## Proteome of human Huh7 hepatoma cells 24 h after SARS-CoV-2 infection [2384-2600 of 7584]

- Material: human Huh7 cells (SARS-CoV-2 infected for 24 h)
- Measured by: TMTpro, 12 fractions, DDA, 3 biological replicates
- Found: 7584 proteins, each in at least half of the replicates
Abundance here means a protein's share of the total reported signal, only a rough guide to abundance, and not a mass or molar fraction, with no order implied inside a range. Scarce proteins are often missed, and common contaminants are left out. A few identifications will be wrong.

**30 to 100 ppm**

- ADAM10
- ADPGK
- AKAP12
- ANAPC1
- ANAPC5
- ANKLE2
- ARG2
- ARL1
- ASAH1
- ATP5MF
- ATPAF1
- B4GALT4
- B4GAT1
- BCAT2
- BLVRB
- BOLA2
- BUB1B
- CARM1
- CCDC6
- CCNB1
- CDC40
- CDCA8
- CDK5RAP3
- CDKN2AIP
- CFAP20
- CFAP97
- CHD1L
- CHD8
- CHMP1A
- CIT
- CLPP
- CLRN3
- COA6
- COG2
- COPZ1
- COQ8A
- CRAT
- CSTF1
- CTSZ
- CWC27
- CWF19L1
- DAD1
- DCUN1D5
- DDX49
- DECR2
- DERA
- DHX36
- EED
- EHBP1
- EIF2B3
- EIF2D
- EMC7
- ENO2
- EXOSC8
- FDX1
- FXN
- GATB
- GHITM
- GJA1
- GMPPB
- GNB2
- GNPDA1
- GOLM2
- GOPC
- GPAT4
- GTPBP1
- H1-2
- HARS2
- HERC2
- HIP1R
- HK1
- HMGA2
- HNRNPCL1
- HSPA2
- IMP4
- IRF2BP2
- IRGQ
- ISY1
- ITM2B
- KGD4
- KIDINS220
- KPNA1
- L2HGDH
- LAMTOR2
- LAMTOR3
- LCLAT1
- LYPLA2
- MACO1
- MAP1B
- MCU
- MED1
- METTL14
- MGME1
- MIF
- MON2
- MORC2
- MPC2
- MPHOSPH8
- MRPL2
- MRPL21
- MRPL22
- MRPL41
- MRPL47
- MRPL57
- MTA1
- MTHFR
- MTUS1
- NBN
- NDC80
- NDUFA11
- NDUFB10
- NDUFB5
- NDUFB9
- NDUFS5
- NEMF
- NF1
- NFXL1
- NLE1
- NOP53
- NOP9
- NT5C3A
- OGFR
- ORC3
- ORC5
- OXSR1
- PACSIN3
- PAK4
- PARL
- PARN
- PAWR
- PCYT1A
- PDE12
- PDLIM7
- PHYH
- PI4K2A
- PIK3C2A
- PLAA
- PLD1
- PLK1
- PLPBP
- PMM2
- POLA2
- POLR2G
- PPME1
- PPT2
- PRC1
- PRDM2
- PREPL
- PRIM2
- PRKCA
- PRKRA
- PRMT3
- PRPSAP1
- PTBP3
- PTGR1
- PTPN23
- PURA
- QKI
- RAB22A
- RAB43
- RAB4A
- RAB5A
- RAB5B
- RBBP5
- RSL24D1
- RUFY1
- SAMHD1
- SCAMP1
- SCO1
- SCYL2
- SDAD1
- SETD2
- SFXN3
- SHMT1
- SKIC3
- SLC2A1
- SLC38A2
- SLC39A7
- SLFN11
- SMARCAD1
- SMARCD2
- SNX3
- SPINK1
- SRBD1
- SSR3
- STIM1
- SUN1
- SUZ12
- SYNJ2BP
- TACC3
- TCEA1
- TCF20
- TEX264
- TFB1M
- TIMMDC1
- TMEM106B
- TMEM70
- TRABD
- TRIM33
- TRIP10
- TRIP13
- TRMT1L
- TTC19
- TUBB2A
- TXNRD2
- UBE2J1
- UBE3A
- UBQLN4
- UQCRQ
- UTP25
- VPS25
- WNK1
- WTAP
- YBX3
- YKT6
- YY1
- ZNF207